== CENPL, Centromere protein L, Homo sapiens [Q8N0S6] ==

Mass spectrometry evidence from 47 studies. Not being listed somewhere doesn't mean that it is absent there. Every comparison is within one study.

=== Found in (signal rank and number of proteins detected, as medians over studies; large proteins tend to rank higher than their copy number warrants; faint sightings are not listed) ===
- NCI-H660 cells: rank 3900 of 9500 (1 study)
- CD4+ CAR-T cells: rank 2900 of 5100 (1 study)
- TIG-3 cells: rank 3800 of 6700 (1 study)
- CD8+ CAR-T cells: rank 4000 of 6400 (1 study)
- U2OS cells: rank 4600 of 8000 (3 studies, 4000 to 6000)
- HMC3 cells: rank 4700 of 8200 (1 study)
- CD4+ T cells: rank 4600 of 7700 (1 study)
- THP-1 cells: rank 4100 of 5900 (1 study)
- SH-SY5Y cells: rank 5300 of 9400 (3 studies, 4800 to 5400)
- K029A cells: rank 4500 of 6600 (1 study)
- LNCaP cells: rank 5300 of 8800 (1 study)
- PC-3 cells: rank 5300 of 9000 (1 study)
- MAST109 cells: rank 5300 of 8700 (1 study)
- MM.1S cells: rank 5200 of 8300 (1 study)
- LS180 cells: rank 6000 of 11000 (1 study)
- HEK293 cells: rank 5200 of 8000 (2 studies, 4200 to 6200)
- Mast97 cells: rank 5500 of 8700 (1 study)
- Merkel cell carcinoma xenograft tumor (Homo sapiens with Mus musculus): rank 6200 of 11000 (1 study)
- KCNR cells: rank 5600 of 8700 (1 study)
- fibroblasts: rank 5300 of 7600 (1 study)
- NALM-6 cells: rank 5500 of 8100 (1 study)
- MIA PaCa-2 cells: rank 5800 of 8600 (1 study)
- IMR-90 cells: rank 6100 of 8800 (1 study)
- MDA-MB-468 cells: rank 6700 of 11000 (1 study)
- SK-MEL-28 cells: rank 7300 of 11000 (1 study)

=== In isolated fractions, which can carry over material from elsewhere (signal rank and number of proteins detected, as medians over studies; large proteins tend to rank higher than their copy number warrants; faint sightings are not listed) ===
- RPE1 cells, chromatin: rank 1300 of 4600 (1 study)

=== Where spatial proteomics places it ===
- nucleus: NCI-H2009 cells, HEK293 cells
- nucleus, including nucleolus: MCF7 cells, U251 cells

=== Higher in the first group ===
- primary B cells isolated from human peripheral blood and cultured; EBV infection (4 days) vs uninfected: 3.6x (n=3)
- primary B cells isolated from human peripheral blood and cultured; EBV infection (7 days) vs uninfected: 4x (n=3)
- primary B cells isolated from human peripheral blood and cultured; EBV infection (14 days) vs uninfected: 4x (n=3)
- primary B cells isolated from human peripheral blood and cultured; EBV infection (28 days) vs uninfected: 3.4x (n=3)
- FACS-sorted erythroid cells from in vitro differentiation of human CD34+ hematopoietic stem and progenitor cells; polychromatophilic stage vs late basophilic stage: 1.7x (n=4)
- human HCT116 cells with auxin-inducible degron-tagged UPF1; auxin-induced UPF1 depletion (12 h) vs DMSO: 1.6x (n=3)
- human HEK293T cells; chronic heat stress 39 °C for 1 day vs 37 °C, wild type: 1.5x (n=3)
- human HEK293T cells; chronic heat stress 39 °C for 1 day vs 37 °C, Hsp90α knockout: 1.5x (n=3)
- human HMC3 microglial cells; narciclasine (24 h) vs DMSO: 1.9x (n=3)
- human HMC3 microglial cells; Torin2 (24 h) vs DMSO: 2.6x (n=3)
- human Jurkat T cells; activation for 6 h vs unstimulated: 1.9x (n=3)
- human Jurkat T cells; activation for 18 h vs unstimulated: 1.5x (n=3)
- early-stage non-small cell lung cancer tumours; squamous cell carcinoma vs adenocarcinoma: 1.7x (n=32)
- early-stage non-small cell lung cancer tumours; large cell carcinoma vs adenocarcinoma: 1.6x (n=22)
- early-stage non-small cell lung cancer tumours; large cell neuroendocrine carcinoma vs adenocarcinoma: 2.3x (n=10)
- PMA-differentiated human THP-1 macrophages; MVA infection (12 h) vs mock-infected (12 h): 1.3x (n=2)
- PMA-differentiated human THP-1 macrophages; MVA infection with cytosine arabinoside (12 h) vs mock-infected (12 h): 1.4x (n=2)
- human U1 promonocytic cells latently infected with HIV-1; DON vs untreated: 1.7x (n=3)
- chromatin fraction of human U2OS cells; H2O2 (60 min) vs untreated: 2.3x (n=4)

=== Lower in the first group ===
- human A375 melanoma cells; riboflavin-deficient vs 1 µM riboflavin medium, 96 h: 1.9x (n=5)
- patient-derived GNS166 glioma stem cells cultured as adherent neural stem cell cultures; 5 µM FRB44 vs untreated: 2.8x (n=4)
- human HCC827 lung adenocarcinoma cells; gefitinib-resistant HCC827/GR vs parental HCC827: quantified only in HCC827 parental (n=3)
- human HL-60 acute myeloid leukemia cells; venetoclax-azacitidine resistant subline vs parental: 2.2x (n=4)
- NP-40-soluble fraction of human IMR90 lung fibroblasts; replicative senescent vs proliferative: quantified only in Proliferative (n=4)
- proliferative early-passage human IMR90 lung fibroblasts; Inflachromene (5 days) vs untreated: quantified only in untreated (n=3)
- proliferative early-passage human IMR90 lung fibroblasts; DMAG-17 (3 days) vs untreated: 1.7x (n=3)
- proliferative early-passage human IMR90 lung fibroblasts; serum starvation (0.01% FBS, 1 day) vs complete medium: 2x (n=3)
- proliferative early-passage human IMR90 lung fibroblasts; hydrogen peroxide (2 h, lysed 24 h later) vs untreated: 1.9x (n=3)
- human IMR90 lung fibroblasts; replicative senescent vs proliferative cells: 1.5x (n=4)
- human IMR90 lung fibroblasts; replicative senescence vs proliferative, both treated with 8 uM Bortezomib for 4 h: 1.6x (n=4)
- human Ff-I01 iPSCs differentiated into hepatocyte-like cells in 2D culture; day 17 of differentiation vs day 0 iPSCs: 2.6x (n=2)
- human Ff-I01 iPSCs differentiated into hepatocyte-like cells in 2D culture; day 21 of differentiation vs day 0 iPSCs: 5.3x (n=3)
- human NCI-H1944 lung adenocarcinoma cells; IFN-γ (48 h) vs no IFN-γ, both with PTP4A1 siRNA: 1.6x (n=3)
- human OCI-Ly18 diffuse large B cell lymphoma cells; DOT1L inhibitor plus EZH2 inhibitor vs DMSO: 1.7x (n=4)
- human PANC-1 pancreatic cancer cells; RMC-7977 (168 h) vs DMSO: 1.7x (n=3)
- human PC-3 prostate cancer cells; β-boswellic acid (50 µM, 48 h) vs untreated: 2.7x (n=3)
- human SH-SY5Y neuroblastoma cells; differentiation for 10 days vs undifferentiated, wild type: quantified only in WT undifferentiated (n=3)
- human SK-N-BE2 neuroblastoma cells; VZV infection (48 h) vs uninfected: 1.8x (n=12)

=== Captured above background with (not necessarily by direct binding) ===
- anti-HA pull-downs from human cultured cells arrested in mitosis with nocodazole and treated with BI-2536; PLK1-3HA pull-down vs control pull-down: 12x (n=6)

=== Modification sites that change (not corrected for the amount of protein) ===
- S38 phosphorylation (Q8N0S6): human pancreatic ductal adenocarcinoma cells; copanlisib (24 h) vs vehicle control (24 h): 2.1x lower (n=3)
- S38 phosphorylation (Q8N0S6): human pancreatic ductal adenocarcinoma cells; copanlisib plus subasumstat (24 h) vs vehicle control (24 h): 2x lower (n=3)
- S39 phosphorylation (Q8N0S6): human pancreatic ductal adenocarcinoma cells; copanlisib (24 h) vs vehicle control (24 h): 1.7x lower (n=3)
- S39 phosphorylation (Q8N0S6): human pancreatic ductal adenocarcinoma cells; copanlisib plus subasumstat (24 h) vs vehicle control (24 h): 1.8x lower (n=3)